## TGGT1_308950 histidine acid phosphatase superfamily protein in Toxoplasma gondii

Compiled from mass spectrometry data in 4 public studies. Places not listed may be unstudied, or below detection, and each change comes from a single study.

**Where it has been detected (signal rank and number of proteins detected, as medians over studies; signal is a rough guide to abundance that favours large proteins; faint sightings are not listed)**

tachyzoites — #1500 of 4800 (2 studies, 1100 to 2000)

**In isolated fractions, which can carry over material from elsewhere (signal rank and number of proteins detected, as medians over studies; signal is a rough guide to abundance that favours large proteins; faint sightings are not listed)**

tachyzoites, secreted proteins — #51 of 610 (1 study)
tachyzoites, vesicle-depleted supernatant — #80 of 510 (1 study)

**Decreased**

RNA-binding-deficient TgPRO mutant vs wild-type TgPRO, both at ambient 21% oxygen — Toxoplasma gondii tachyzoites (RH dKU80 background) complemented with TgPRO, grown in human fibroblasts and isolated — 1.4x (n=3)